pdxS Pyridoxal 5'-phosphate synthase subunit PdxS, Streptomyces coelicolor

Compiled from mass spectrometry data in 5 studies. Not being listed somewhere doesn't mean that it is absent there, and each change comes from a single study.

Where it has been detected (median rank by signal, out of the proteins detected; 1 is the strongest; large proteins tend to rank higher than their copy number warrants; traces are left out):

cultured cells	#260 of 1900 (4 studies, 130 to 680)

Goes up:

strain 2H1I vs wild type [Streptomyces coelicolor colonies grown on SFM agar]: 4.6× (n=3)
strain 9H1A vs wild type [Streptomyces coelicolor colonies grown on SFM agar]: 4.8× (n=3)
tetracycline (0.25 µg/ml, 2 h) vs untreated, in wild type [70S ribosome fractions from wild-type Streptomyces coelicolor A3(2) cells]: 1.6× (n=4)